Title: atpA (ATP synthase subunit alpha, chloroplastic) in Hordeum vulgare

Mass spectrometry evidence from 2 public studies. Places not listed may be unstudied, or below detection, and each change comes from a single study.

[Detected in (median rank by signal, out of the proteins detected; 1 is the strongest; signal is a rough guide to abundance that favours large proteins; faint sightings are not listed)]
shoot  rank 11 of 1800 (1 study)
root  rank 190 of 1900 (1 study)
root tip  rank 910 of 3900 (1 study)

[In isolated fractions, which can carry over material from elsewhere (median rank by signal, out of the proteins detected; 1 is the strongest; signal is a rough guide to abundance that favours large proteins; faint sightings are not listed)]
root tip, chromosomes  rank 380 of 3400 (1 study)

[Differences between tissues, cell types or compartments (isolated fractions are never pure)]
shoot vs root, untreated — Hordeum vulgare — 9.8-fold higher (n=3)